## Mus musculus Trmt13 (tRNA:m(4)X modification enzyme TRM13 homolog)

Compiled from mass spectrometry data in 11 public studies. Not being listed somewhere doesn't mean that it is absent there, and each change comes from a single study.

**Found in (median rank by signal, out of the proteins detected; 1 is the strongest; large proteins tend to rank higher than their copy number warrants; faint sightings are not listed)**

embryonic stem cells — rank 3400 of 6100 (4 studies, 2500 to 4500)
iKras PDAC cells — rank 3600 of 5100 (1 study)
NIH-3T3 cells — rank 4300 of 6800 (1 study)
spermatocytes — rank 4400 of 7000 (1 study)

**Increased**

activated vs naive, in primary B cells from mouse lymph nodes: quantified only in Activated control (n=3)
LPS and IL-4 (24 h) vs naive, in CD19+ B cells sorted from lymph nodes of adult C57BL/6 mice: 2.7-fold (n=3)
CD3/CD28 stimulation for 48 h vs not stimulated, Foxk1 knockout, in CD8+ T cells from wild-type mice: 3-fold (n=4)

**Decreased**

72 h vs 0 h, in mouse embryonic stem cell-derived gastruloids: quantified only in 0 h (n=3)
96 h vs 0 h, in mouse embryonic stem cell-derived gastruloids: quantified only in 0 h (n=3)
120 h vs 0 h, in mouse embryonic stem cell-derived gastruloids: quantified only in 0 h (n=3)
Stra8-Cre Rnu11 (U11 snRNA) knockout vs control, in testes of postnatal day 14 mice: 1.9-fold (n=3)